Zinc finger protein, putative (PF3D7_1433400), Plasmodium falciparum

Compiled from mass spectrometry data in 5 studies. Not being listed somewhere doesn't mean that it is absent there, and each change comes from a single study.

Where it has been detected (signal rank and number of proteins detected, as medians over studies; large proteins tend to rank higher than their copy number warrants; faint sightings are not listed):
asexual blood stage (Plasmodium falciparum with Homo sapiens)  #1700 of 5900 (1 study)
gametocytes  #1500 of 4300 (1 study)
cultured cells (Plasmodium falciparum with Homo sapiens)  #1200 of 2500 (1 study)
cultured cells  #1800 of 3800 (2 studies, 1400 to 2200)

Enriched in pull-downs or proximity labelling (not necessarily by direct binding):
PHD2-GFP pull-down vs control beads [GFP-trap pull-downs from nuclear extract of mixed-stage asexual Plasmodium falciparum 3D7 parasites]: 20× (n=4)
PF3D7_0306100-GFP pull-down vs control beads [GFP-trap pull-downs from nuclear extract of mixed-stage asexual Plasmodium falciparum 3D7 parasites]: 4× (n=4)
PF3D7_1225200-GFP pull-down vs control beads [GFP-trap pull-downs from nuclear extract of mixed-stage asexual Plasmodium falciparum 3D7 parasites]: 4.3× (n=4)
PF3D7_1451200-GFP pull-down vs control beads [GFP-trap pull-downs from nuclear extract of mixed-stage asexual Plasmodium falciparum 3D7 parasites]: 8.4× (n=4)